# Protein content of mouse preimplantation morulae cultured in vitro after zygote microinjection (1 to 325 of 3257)

Mouse zygotes from a B6C3F1 x CD1 cross were microinjected and cultured in amino-acid-supplemented KSOM medium to the morula stage on day 3. The zona pellucida, the glycoprotein coat around the embryo, was then removed with acidic Tyrode's solution and the whole embryos were lysed. The pooled embryos come from three injection groups. In the first, ZP2 was depleted by Trim-Away, which uses an injected antibody plus Trim21 mRNA to target a protein for degradation, combined with a morpholino that blocks Zp2 translation. The second was a mock version aimed at GFP, and the third received Trim21 mRNA alone. Contrary to the usual view of ZP2 as an oocyte-specific protein that acts only from outside the embryo, the study found an abundant intracellular pool of ZP2 that increases around the 8-cell to morula stage, and partially depleting it delayed the morula-to-blastocyst transition.

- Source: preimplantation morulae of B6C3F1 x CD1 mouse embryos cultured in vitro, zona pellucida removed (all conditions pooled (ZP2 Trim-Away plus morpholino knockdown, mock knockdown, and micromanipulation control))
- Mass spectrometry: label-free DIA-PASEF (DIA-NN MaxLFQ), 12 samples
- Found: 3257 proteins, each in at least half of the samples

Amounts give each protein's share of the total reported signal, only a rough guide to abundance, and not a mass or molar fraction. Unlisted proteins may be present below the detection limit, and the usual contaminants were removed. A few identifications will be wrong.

| gene name | protein id | protein name | abundance (%) |
| --- | --- | --- | --- |
| Padi6 | Q8K3V4 | Inactive protein-arginine deiminase type-6 | 2.6 |
| Ldhb | P16125 | L-lactate dehydrogenase B chain | 1.9 |
| Ooep | Q9CWE6 | Oocyte-expressed protein homolog | 1.6 |
| Prdx1 | P35700 | Peroxiredoxin-1 | 1.6 |
| Uchl1 | Q9R0P9 | Ubiquitin carboxyl-terminal hydrolase isozyme L1 | 1.6 |
| Tuba1c | P68373 | Tubulin alpha-1C chain | 1.2 |
| Prdx4 | O08807 | Peroxiredoxin-4 | 1.2 |
| Kxd1 | E9Q4P0 | KxDL motif-containing protein 1 | 1.2 |
| Tuba4a | P68368 | Tubulin alpha-4A chain | 1.2 |
| Actg1 | P63260 | Actin, cytoplasmic 2 | 0.95 |
| Skp1 | Q9WTX5 | S-phase kinase-associated protein 1 | 0.94 |
| Ywhae | P62259 | 14-3-3 protein epsilon | 0.9 |
| Spin1 | Q61142 | Spindlin-1 | 0.88 |
| Ywhaz | P63101 | 14-3-3 protein zeta/delta | 0.88 |
| Hsp90ab1 | P11499 | Heat shock protein HSP 90-beta | 0.83 |
| Tle6 | Q9WVB3 | Transducin-like enhancer protein 6 | 0.82 |
| Hspa8 | P63017 | Heat shock cognate 71 kDa protein | 0.8 |
| Pebp1 | P70296 | Phosphatidylethanolamine-binding protein 1 | 0.8 |
| Trap1 | Q9CQN1 | Heat shock protein 75 kDa, mitochondrial | 0.78 |
| Tubb3 | Q9ERD7 | Tubulin beta-3 chain | 0.77 |
| Nlrp5 | Q9R1M5 | NACHT, LRR and PYD domains-containing protein 5 | 0.76 |
| Tubb4b | P68372 | Tubulin beta-4B chain | 0.75 |
| Tubb6 | Q922F4 | Tubulin beta-6 chain | 0.73 |
| Nlrp14 | Q6B966 | NACHT, LRR and PYD domains-containing protein 14 | 0.72 |
| Prdx2 | Q61171 | Peroxiredoxin-2 | 0.71 |
| Hspa5 | P20029 | Endoplasmic reticulum chaperone BiP | 0.69 |
| Zbed3 | Q9D0L1 | Zinc finger BED domain-containing protein 3 | 0.65 |
| Npm2 | Q80W85 | Nucleoplasmin-2 | 0.65 |
| Bpgm | P15327 | Bisphosphoglycerate mutase | 0.64 |
| Ywhag | P61982 | 14-3-3 protein gamma | 0.64 |
| Cfl1 | P18760 | Cofilin-1 | 0.62 |
| Actbl2 | Q8BFZ3 | Beta-actin-like protein 2 | 0.6 |
| Nudt5 | Q9JKX6 | ADP-sugar pyrophosphatase | 0.58 |
| Pfn1 | P62962 | Profilin-1 | 0.57 |
| Khdc3 | Q9CWU5 | KH domain-containing protein 3 | 0.53 |
| Gyg1 | Q9R062 | Glycogenin-1 | 0.5 |
| Oas1e | Q8C2W3 | 2'-5' oligoadenylate synthetase 1E | 0.49 |
| Hsp90aa1 | P07901 | Heat shock protein HSP 90-alpha | 0.47 |
| Dppa5a | Q9CQS7 | Developmental pluripotency-associated protein 5A | 0.46 |
| Sod1 | P08228 | Superoxide dismutase [Cu-Zn] | 0.45 |
| Tmsb10 | Q6ZWY8 | Thymosin beta-10 | 0.44 |
| Hspe1 | Q64433 | 10 kDa heat shock protein, mitochondrial | 0.43 |
| G6pdx | Q00612 | Glucose-6-phosphate 1-dehydrogenase X | 0.42 |
| Pla2g4c | Q64GA5 | Cytosolic phospholipase A2 gamma | 0.39 |
| Pkm | P52480 | Pyruvate kinase PKM | 0.38 |
| Lyrm4 | Q8K215 | LYR motif-containing protein 4 | 0.38 |
| Nlrp4f | L7N1W9 | NLR family, pyrin domain containing 4F | 0.34 |
| Ckb | Q04447 | Creatine kinase B-type | 0.34 |
| Akr1b1 | P45376 | Aldo-keto reductase family 1 member B1 | 0.33 |
| Aldh9a1 | Q9JLJ2 | 4-trimethylaminobutyraldehyde dehydrogenase | 0.32 |
| Ggct | Q9D7X8 | Gamma-glutamylcyclotransferase | 0.32 |
| Ywhaq | P68254 | 14-3-3 protein theta | 0.32 |
| Hsp90b1 | P08113 | Endoplasmin | 0.32 |
| Ftdc1 | Q3UWK9 | Ferritin | 0.32 |
| Eef1a1 | P10126 | Elongation factor 1-alpha 1 | 0.31 |
| Atp5f1b | P56480 | ATP synthase F(1) complex catalytic subunit beta, mitochondrial | 0.31 |
| Ppia | P17742 | Peptidyl-prolyl cis-trans isomerase A | 0.3 |
| Rpsa | P14206 | Small ribosomal subunit protein uS2 | 0.3 |
| Mdh2 | P08249 | Malate dehydrogenase, mitochondrial | 0.29 |
| Rplp2 | P99027 | Large ribosomal subunit protein P2 | 0.29 |
| Rab33b | O35963 | Ras-related protein Rab-33B | 0.28 |
| Arhgdia | Q99PT1 | Rho GDP-dissociation inhibitor 1 | 0.28 |
| Tubb2a | Q7TMM9 | Tubulin beta-2A chain | 0.27 |
| Prdx5 | P99029 | Peroxiredoxin-5, mitochondrial | 0.27 |
| Rab35 | Q6PHN9 | Ras-related protein Rab-35 | 0.26 |
| Pecr | Q99MZ7 | Peroxisomal trans-2-enoyl-CoA reductase | 0.26 |
| Krt8 | P11679 | Keratin, type II cytoskeletal 8 | 0.25 |
| Hspa9 | P38647 | Stress-70 protein, mitochondrial | 0.25 |
| Ywhah | P68510 | 14-3-3 protein eta | 0.25 |
| Anxa7 | Q07076 | Annexin A7 | 0.25 |
| C1qbp | Q8R5L1 | Complement component 1 Q subcomponent-binding protein, mitochondrial | 0.25 |
| Ube2d3 | P61079 | Ubiquitin-conjugating enzyme E2 D3 | 0.25 |
| Tubb5 | P99024 | Tubulin beta-5 chain | 0.25 |
| Eef1b | O70251 | Elongation factor 1-beta | 0.24 |
| Rdx | P26043 | Radixin | 0.24 |
| Fbxw19 | Q8C2W8 | F-box and WD-40 domain protein 19 | 0.24 |
| Cryl1 | Q99KP3 | Lambda-crystallin homolog | 0.23 |
| Gdi2 | Q61598 | Rab GDP dissociation inhibitor beta | 0.22 |
| Dsp | E9Q557 | Desmoplakin | 0.22 |
| Itpa | Q9D892 | Inosine triphosphate pyrophosphatase | 0.22 |
| Stip1 | Q60864 | Stress-induced-phosphoprotein 1 | 0.22 |
| St13 | Q99L47 | Hsc70-interacting protein | 0.21 |
| Aldoa | P05064 | Fructose-bisphosphate aldolase A | 0.21 |
| Akr1a1 | Q9JII6 | Aldo-keto reductase family 1 member A1 | 0.21 |
| Glrx | Q9QUH0 | Glutaredoxin-1 | 0.2 |
| Rack1 | P68040 | Small ribosomal subunit protein RACK1 | 0.2 |
| Set | Q9EQU5 | Protein SET | 0.19 |
| Npm1 | Q61937 | Nucleophosmin | 0.19 |
| Rps28 | P62858 | Small ribosomal subunit protein eS28 | 0.19 |
| Aldh7a1 | Q9DBF1 | Alpha-aminoadipic semialdehyde dehydrogenase | 0.19 |
| Cfl2 | P45591 | Cofilin-2 | 0.19 |
| Nipsnap2 | O55126 | Protein NipSnap homolog 2 | 0.19 |
| Eif5a | P63242 | Eukaryotic translation initiation factor 5A-1 | 0.18 |
| Hspd1 | P63038 | 60 kDa heat shock protein, mitochondrial | 0.18 |
| Hnrnpa2b1 | O88569 | Heterogeneous nuclear ribonucleoproteins A2/B1 | 0.18 |
| Aldh2 | P47738 | Aldehyde dehydrogenase, mitochondrial | 0.18 |
| Mif | P34884 | Macrophage migration inhibitory factor | 0.18 |
| Cox5b | P19536 | Cytochrome c oxidase subunit 5B, mitochondrial | 0.18 |
| Cox4i1 | P19783 | Cytochrome c oxidase subunit 4 isoform 1, mitochondrial | 0.17 |
| Calcoco2 | A2A6M5 | Calcium-binding and coiled-coil domain-containing protein 2 | 0.17 |
| Jup | Q02257 | Junction plakoglobin | 0.17 |
| Qdpr | Q8BVI4 | Dihydropteridine reductase | 0.17 |
| Kars1 | Q99MN1 | Lysine--tRNA ligase | 0.17 |
| Eef1d | P57776 | Elongation factor 1-delta | 0.16 |
| Ube2k | P61087 | Ubiquitin-conjugating enzyme E2 K | 0.16 |
| Calm1/Calm2/Calm3 | P0DP26 | Calmodulin-1 | 0.16 |
| Hnrnpa1 | P49312 | Heterogeneous nuclear ribonucleoprotein A1 | 0.16 |
| Hprt1 | P00493 | Hypoxanthine-guanine phosphoribosyltransferase | 0.16 |
| Fbxw24 | E9PXM9 | F-box and WD-40 domain protein 24 | 0.16 |
| Otub1 | Q7TQI3 | Ubiquitin thioesterase OTUB1 | 0.16 |
| Dynll2 | Q9D0M5 | Dynein light chain 2, cytoplasmic | 0.16 |
| Hnrnpab | Q99020 | Heterogeneous nuclear ribonucleoprotein A/B | 0.15 |
| Miox | Q9QXN5 | Inositol oxygenase | 0.15 |
| Psmc6 | P62334 | 26S proteasome regulatory subunit 10B | 0.15 |
| Timd2 | Q8R183 | T-cell immunoglobulin and mucin domain-containing protein 2 | 0.15 |
| Ddb1 | Q3U1J4 | DNA damage-binding protein 1 | 0.15 |
| Nap1l1 | P28656 | Nucleosome assembly protein 1-like 1 | 0.15 |
| Gsta4 | P24472 | Glutathione S-transferase A4 | 0.15 |
| Zp3 | P10761 | Zona pellucida sperm-binding protein 3 | 0.14 |
| Prdx3 | P20108 | Thioredoxin-dependent peroxide reductase, mitochondrial | 0.14 |
| Ywhab | Q9CQV8 | 14-3-3 protein beta/alpha | 0.14 |
| Tmem14c | Q9CQN6 | Transmembrane protein 14C | 0.14 |
| Sh3bgrl3 | Q91VW3 | SH3 domain-binding glutamic acid-rich-like protein 3 | 0.14 |
| Dstn | Q9R0P5 | Destrin | 0.14 |
| Gstm5 | P48774 | Glutathione S-transferase Mu 5 | 0.14 |
| Rps12 | P63323 | Small ribosomal subunit protein eS12 | 0.14 |
| Rab14 | Q91V41 | Ras-related protein Rab-14 | 0.13 |
| Ran | P62827 | GTP-binding nuclear protein Ran | 0.13 |
| Nedd8 | P29595 | Ubiquitin-like protein NEDD8 | 0.13 |
| Nudc | O35685 | Nuclear migration protein nudC | 0.13 |
| Rgn | Q64374 | Regucalcin | 0.13 |
| Tpt1 | P63028 | Translationally-controlled tumor protein | 0.13 |
| Vcp | Q01853 | Transitional endoplasmic reticulum ATPase | 0.13 |
| Dnaja1 | P63037 | DnaJ homolog subfamily A member 1 | 0.13 |
| Rab1b | Q9D1G1 | Ras-related protein Rab-1B | 0.13 |
| Pdha1 | P35486 | Pyruvate dehydrogenase E1 component subunit alpha, somatic form, mitochondrial | 0.13 |
| Vdac3 | Q60931 | Non-selective voltage-gated ion channel VDAC3 | 0.13 |
| Gstp1 | P19157 | Glutathione S-transferase P 1 | 0.13 |
| Isyna1 | Q9JHU9 | Inositol-3-phosphate synthase 1 | 0.13 |
| Eif1 | P48024 | Eukaryotic translation initiation factor 1 | 0.12 |
| Galm | Q8K157 | Galactose mutarotase | 0.12 |
| Tuba3a | P05214 | Tubulin alpha-3 chain | 0.12 |
| Fbxw16 | Q497Z0 | F-box and WD-40 domain protein 16 | 0.12 |
| Eno1 | P17182 | Alpha-enolase | 0.12 |
| Gpd1l | Q3ULJ0 | Glycerol-3-phosphate dehydrogenase 1-like protein | 0.12 |
| Ak2 | Q9WTP6 | Adenylate kinase 2, mitochondrial | 0.12 |
| Bcl2l10 | Q9Z0F3 | Bcl-2-like protein 10 | 0.12 |
| Nme1 | P15532 | Nucleoside diphosphate kinase A | 0.12 |
| Sub1 | P11031 | Activated RNA polymerase II transcriptional coactivator p15 | 0.12 |
| Naca | P70670 | Nascent polypeptide-associated complex subunit alpha, muscle-specific form | 0.12 |
| Fbxw18 | Q3TSA9 | Expressed sequence C85627 | 0.12 |
| Ndufa4 | Q62425 | Cytochrome c oxidase subunit NDUFA4 | 0.11 |
| Dlst | Q9D2G2 | Dihydrolipoyllysine-residue succinyltransferase component of 2-oxoglutarate dehydrogenase complex, mitochondrial | 0.11 |
| H2bc3/H2bc7/H2bc14/… | Q64475 | Histone H2B type 1-B | 0.11 |
| Fbxw26 | Q8BI58 | F-box and WD-40 domain protein 26 | 0.11 |
| Cltc | Q68FD5 | Clathrin heavy chain 1 | 0.11 |
| Acp1 | Q9D358 | Low molecular weight phosphotyrosine protein phosphatase | 0.11 |
| Psmd14 | O35593 | 26S proteasome non-ATPase regulatory subunit 14 | 0.11 |
| Pdia3 | P27773 | Protein disulfide-isomerase A3 | 0.1 |
| Vapa | Q9WV55 | Vesicle-associated membrane protein-associated protein A | 0.1 |
| Mdh1 | P14152 | Malate dehydrogenase, cytoplasmic | 0.1 |
| Hint1 | P70349 | Adenosine 5'-monophosphoramidase HINT1 | 0.1 |
| Eloc | P83940 | Elongin-C | 0.1 |
| Actn4 | P57780 | Alpha-actinin-4 | 0.1 |
| Rab1a | P62821 | Ras-related protein Rab-1A | 0.1 |
| Kpna6 | O35345 | Importin subunit alpha-7 | 0.099 |
| Adss2 | P46664 | Adenylosuccinate synthetase isozyme 2 | 0.098 |
| Zp2 | P20239 | Zona pellucida sperm-binding protein 2 | 0.098 |
| Gapdhs | Q64467 | Glyceraldehyde-3-phosphate dehydrogenase, testis-specific | 0.098 |
| Uba1 | Q02053 | Ubiquitin-like modifier-activating enzyme 1 | 0.097 |
| Tsc22d2 | E9Q7M2 | TSC22 domain family protein 2 | 0.097 |
| Lamp1 | P11438 | Lysosome-associated membrane glycoprotein 1 | 0.095 |
| Dlat | Q8BMF4 | Dihydrolipoyllysine-residue acetyltransferase component of pyruvate dehydrogenase complex, mitochondrial | 0.094 |
| Nutf2 | P61971 | Nuclear transport factor 2 | 0.094 |
| Anxa6 | F8WIT2 | Annexin | 0.094 |
| Lcp1 | Q61233 | Plastin-2 | 0.093 |
| Rbbp7 | Q60973 | Histone-binding protein RBBP7 | 0.093 |
| Ezhip | B1B0V2 | EZH inhibitory protein | 0.093 |
| Rab11b | P46638 | Ras-related protein Rab-11B | 0.092 |
| Rab10 | P61027 | Ras-related protein Rab-10 | 0.091 |
| Lsm2 | O35900 | U6 snRNA-associated Sm-like protein LSm2 | 0.091 |
| Sypl1 | O09117 | Synaptophysin-like protein 1 | 0.09 |
| Arf5 | P84084 | ADP-ribosylation factor 5 | 0.09 |
| Fahd2a | Q3TC72 | Oxaloacetate tautomerase Fahd2a, mitochondrial | 0.09 |
| Trim28 | Q62318 | Transcription intermediary factor 1-beta | 0.09 |
| Tkt | P40142 | Transketolase | 0.089 |
| Tpd52 | Q62393 | Tumor protein D52 | 0.088 |
| Nap1l4 | Q78ZA7 | Nucleosome assembly protein 1-like 4 | 0.087 |
| Psma7 | Q9Z2U0 | Proteasome subunit alpha type-7 | 0.087 |
| Nasp | B1AU75 | Nuclear autoantigenic sperm protein | 0.087 |
| Rpl22 | P67984 | Large ribosomal subunit protein eL22 | 0.087 |
| Idh3a | A0A1L1STE6 | Isocitrate dehydrogenase [NAD] subunit, mitochondrial | 0.087 |
| Plaa | P27612 | Phospholipase A-2-activating protein | 0.086 |
| Mtpn | P62774 | Myotrophin | 0.086 |
| Tpm1 | G5E8R2 | Tropomyosin 1, alpha | 0.084 |
| Vdac2 | Q60930 | Non-selective voltage-gated ion channel VDAC2 | 0.084 |
| Txn | P10639 | Thioredoxin | 0.083 |
| Impdh2 | P24547 | Inosine-5'-monophosphate dehydrogenase 2 | 0.082 |
| Rad23b | P54728 | UV excision repair protein RAD23 homolog B | 0.082 |
| Hnrnpk | P61979 | Heterogeneous nuclear ribonucleoprotein K | 0.082 |
| Calr | P14211 | Calreticulin | 0.082 |
| Tpi1 | P17751 | Triosephosphate isomerase | 0.082 |
| Alpg | P24823 | Alkaline phosphatase, germ cell type | 0.082 |
| Lsm7 | Q9CQQ8 | U6 snRNA-associated Sm-like protein LSm7 | 0.081 |
| Ubxn1 | Q922Y1 | UBX domain-containing protein 1 | 0.081 |
| Pdxk | Q8K183 | Pyridoxal kinase | 0.08 |
| Sfn | O70456 | 14-3-3 protein sigma | 0.079 |
| Ubfd1 | Q78JW9 | Ubiquitin domain-containing protein UBFD1 | 0.079 |
| Sugt1 | Q9CX34 | Protein SGT1 homolog | 0.077 |
| Rpl11 | Q9CXW4 | Large ribosomal subunit protein uL5 | 0.077 |
| Park7 | Q99LX0 | Parkinson disease protein 7 homolog | 0.077 |
| Canx | P35564 | Calnexin | 0.077 |
| Ftdc2 | Q8BU47 | Ferritin | 0.077 |
| H3-5/H3c1/H3c2/… | P02301 | Histone H3.3C | 0.076 |
| Rps21 | Q9CQR2 | Small ribosomal subunit protein eS21 | 0.076 |
| Hnrnpd | Q60668 | Heterogeneous nuclear ribonucleoprotein D0 | 0.076 |
| Gpi | P06745 | Glucose-6-phosphate isomerase | 0.075 |
| Atp5pd | Q9DCX2 | ATP synthase peripheral stalk subunit d, mitochondrial | 0.075 |
| Erh | P84089 | Enhancer of rudimentary homolog | 0.075 |
| Gmds | Q8K0C9 | GDP-mannose 4,6 dehydratase | 0.074 |
| Atox1 | O08997 | Copper transport protein ATOX1 | 0.073 |
| Hnrnph1 | O35737 | Heterogeneous nuclear ribonucleoprotein H | 0.073 |
| Myl6 | Q60605 | Myosin light polypeptide 6 | 0.072 |
| Cox5a | P12787 | Cytochrome c oxidase subunit 5A, mitochondrial | 0.072 |
| Nme1nme2 | E9PZF0 | Nucleoside diphosphate kinase | 0.072 |
| Mtmr14 | Q8VEL2 | Phosphatidylinositol-3,5-bisphosphate 3-phosphatase MTMR14 | 0.072 |
| Ranbp1 | P34022 | Ran-specific GTPase-activating protein | 0.072 |
| Psmf1 | Q8BHL8 | Proteasome inhibitor PI31 subunit | 0.071 |
| Uchl3 | Q9JKB1 | Ubiquitin carboxyl-terminal hydrolase isozyme L3 | 0.071 |
| Ak4 | Q9WUR9 | Adenylate kinase 4, mitochondrial | 0.071 |
| Cct8 | P42932 | T-complex protein 1 subunit theta | 0.071 |
| Cs | Q9CZU6 | Citrate synthase, mitochondrial | 0.071 |
| Pdcd5 | P56812 | Programmed cell death protein 5 | 0.07 |
| Acox3 | Q9EPL9 | Peroxisomal acyl-coenzyme A oxidase 3 | 0.07 |
| Cops8 | Q8VBV7 | COP9 signalosome complex subunit 8 | 0.07 |
| Wdr1 | O88342 | WD repeat-containing protein 1 | 0.069 |
| Cyb5b | Q9CQX2 | Cytochrome b5 type B | 0.069 |
| Ppa1 | Q9D819 | Inorganic pyrophosphatase | 0.069 |
| Mat2a | Q3THS6 | S-adenosylmethionine synthase isoform type-2 | 0.069 |
| Gapdh | P16858 | Glyceraldehyde-3-phosphate dehydrogenase | 0.069 |
| Rab7a | P51150 | Ras-related protein Rab-7a | 0.069 |
| Cox6b1 | P56391 | Cytochrome c oxidase subunit 6B1 | 0.068 |
| Lsm3 | P62311 | U6 snRNA-associated Sm-like protein LSm3 | 0.068 |
| Thop1 | A0A0R4IZY0 | Thimet oligopeptidase | 0.068 |
| Gda | Q9R111 | Guanine deaminase | 0.068 |
| Hsph1 | Q61699 | Heat shock protein 105 kDa | 0.067 |
| Mtco2 | P00405 | Cytochrome c oxidase subunit 2 | 0.066 |
| Sord | Q64442 | Sorbitol dehydrogenase | 0.066 |
| Cdo1 | P60334 | Cysteine dioxygenase type 1 | 0.065 |
| Apoo | Q9DCZ4 | MICOS complex subunit Mic26 | 0.065 |
| Dnaja2 | Q9QYJ0 | DnaJ homolog subfamily A member 2 | 0.065 |
| P4hb | P09103 | Protein disulfide-isomerase | 0.065 |
| Phb1 | P67778 | Prohibitin 1 | 0.065 |
| Eif4a1 | P60843 | Eukaryotic initiation factor 4A-I | 0.064 |
| Srm | Q64674 | Spermidine synthase | 0.064 |
| Hnrnpa3 | Q8BG05 | Heterogeneous nuclear ribonucleoprotein A3 | 0.064 |
| Psmb4 | P99026 | Proteasome subunit beta type-4 | 0.064 |
| Rpl38 | Q9JJI8 | Large ribosomal subunit protein eL38 | 0.062 |
| Srsf1 | Q6PDM2 | Serine/arginine-rich splicing factor 1 | 0.062 |
| Pcbp1 | P60335 | Poly(rC)-binding protein 1 | 0.062 |
| Eef2 | P58252 | Elongation factor 2 | 0.062 |
| Actb | E9Q5F4 | Actin, beta | 0.061 |
| Lrpap1 | P55302 | Alpha-2-macroglobulin receptor-associated protein | 0.061 |
| Dad1 | P61804 | Dolichyl-diphosphooligosaccharide--protein glycosyltransferase subunit DAD1 | 0.061 |
| Capza1 | P47753 | F-actin-capping protein subunit alpha-1 | 0.061 |
| Txnrd1 | Q9JMH6 | Thioredoxin reductase 1, cytoplasmic | 0.061 |
| Mvp | E9Q3X0 | Major vault protein | 0.061 |
| Hnrnpf | Q9Z2X1 | Heterogeneous nuclear ribonucleoprotein F | 0.061 |
| Get3 | O54984 | ATPase GET3 | 0.061 |
| Ncl | P09405 | Nucleolin | 0.06 |
| Cops4 | O88544 | COP9 signalosome complex subunit 4 | 0.06 |
| Polr2g | P62488 | DNA-directed RNA polymerase II subunit RPB7 | 0.06 |
| Nlrp9b | Q66X22 | NACHT, LRR and PYD domains-containing protein 9B | 0.059 |
| Rps19 | Q9CZX8 | Small ribosomal subunit protein eS19 | 0.059 |
| Pfdn6 | Q03958 | Prefoldin subunit 6 | 0.059 |
| Rpl3 | P27659 | Large ribosomal subunit protein uL3 | 0.059 |
| Pfdn2 | O70591 | Prefoldin subunit 2 | 0.059 |
| Fus | P56959 | RNA-binding protein FUS | 0.059 |
| Psmb6 | Q60692 | Proteasome subunit beta type-6 | 0.058 |
| Uhrf1 | Q8VDF2 | E3 ubiquitin-protein ligase UHRF1 | 0.058 |
| Atp5f1a | Q03265 | ATP synthase F(1) complex subunit alpha, mitochondrial | 0.058 |
| Fkbp2 | P45878 | Peptidyl-prolyl cis-trans isomerase FKBP2 | 0.058 |
| Atp5f1d | Q9D3D9 | ATP synthase F(1) complex subunit delta, mitochondrial | 0.058 |
| Aass | Q99K67 | Alpha-aminoadipic semialdehyde synthase, mitochondrial | 0.058 |
| Atp5me | Q06185 | ATP synthase F(0) complex subunit e, mitochondrial | 0.058 |
| Glrx5 | Q80Y14 | Glutaredoxin-related protein 5, mitochondrial | 0.057 |
| Srsf3 | P84104 | Serine/arginine-rich splicing factor 3 | 0.057 |
| Ahsa1 | Q8BK64 | Activator of 90 kDa heat shock protein ATPase homolog 1 | 0.057 |
| Bcl2l14 | Q9CPT0 | Apoptosis facilitator Bcl-2-like protein 14 | 0.057 |
| Banf1 | O54962 | Barrier-to-autointegration factor | 0.057 |
| Rab5a | Q9CQD1 | Ras-related protein Rab-5A | 0.057 |
| Gdpd1 | Q9CRY7 | Lysophospholipase D GDPD1 | 0.057 |
| Rpe | Q8VEE0 | Ribulose-phosphate 3-epimerase | 0.057 |
| Tbca | P48428 | Tubulin-specific chaperone A | 0.056 |
| Rbx1 | P62878 | E3 ubiquitin-protein ligase RBX1 | 0.056 |
| Acat1 | Q8QZT1 | Acetyl-CoA acetyltransferase, mitochondrial | 0.056 |
| Cox7c | P17665 | Cytochrome c oxidase subunit 7C, mitochondrial | 0.056 |
| Anxa2 | P07356 | Annexin A2 | 0.056 |
| Nolc1 | E9Q5C9 | Nucleolar and coiled-body phosphoprotein 1 | 0.056 |
| mCherry | X5DSL3 |  | 0.055 |
| Gnpda2 | Q9CRC9 | Glucosamine-6-phosphate deaminase 2 | 0.055 |
| Kbtbd8 | Q3UQV5 | Kelch repeat and BTB domain-containing protein 8 | 0.055 |
| Map1lc3a/Map1lc3b | Q91VR7 | Microtubule-associated protein 1 light chain 3 alpha | 0.054 |
| Srsf6 | Q3TWW8 | Serine/arginine-rich splicing factor 6 | 0.054 |
| Arg2 | O08691 | Arginase-2, mitochondrial | 0.054 |
| Pa2g4 | P50580 | Proliferation-associated protein 2G4 | 0.054 |
| Nlrp2 | Q4PLS0 | NACHT | 0.054 |
| Tomm34 | Q9CYG7 | Mitochondrial import receptor subunit TOM34 | 0.053 |
| Sod2 | P09671 | Superoxide dismutase [Mn], mitochondrial | 0.053 |
| Prdx6 | O08709 | Peroxiredoxin-6 | 0.053 |
| Mcm2 | P97310 | DNA replication licensing factor MCM2 | 0.053 |
| Nipsnap1 | O55125 | Protein NipSnap homolog 1 | 0.053 |
| Ubxn4 | A0A0R4J078 | UBX domain-containing protein 4 | 0.053 |
| Eif4h | Q9WUK2 | Eukaryotic translation initiation factor 4H | 0.053 |
| Immt | Q8CAQ8 | MICOS complex subunit Mic60 | 0.052 |
| Pfdn1 | Q9CWM4 | Prefoldin subunit 1 | 0.052 |
| Dld | O08749 | Dihydrolipoyl dehydrogenase, mitochondrial | 0.052 |
| Hdgf | P51859 | Hepatoma-derived growth factor | 0.052 |
| H4c1 | P62806 | Histone H4 | 0.052 |
| Fkbp4 | P30416 | Peptidyl-prolyl cis-trans isomerase FKBP4 | 0.051 |
| Tufm | Q8BFR5 | Elongation factor Tu, mitochondrial | 0.051 |
| Rnf114 | Q9ET26 | E3 ubiquitin-protein ligase RNF114 | 0.051 |
| Vdac1 | Q60932 | Non-selective voltage-gated ion channel VDAC1 | 0.051 |
| Mecr | Q9DCS3 | Enoyl-[acyl-carrier-protein] reductase, mitochondrial | 0.051 |
| Pgk1 | P09411 | Phosphoglycerate kinase 1 | 0.051 |

Near the top sit the maternally inherited oocyte proteins Padi6, Ooep, Nlrp5, Tle6, Khdc3 and Zbed3, which form the subcortical maternal complex, along with Npm2 and Spin1. This shows how much of the early embryo's protein is still inherited from the egg at this stage. Because the zona was stripped off, any ZP proteins detected represent the fraction inside the embryo, and one third of the pooled embryos had ZP2 deliberately depleted.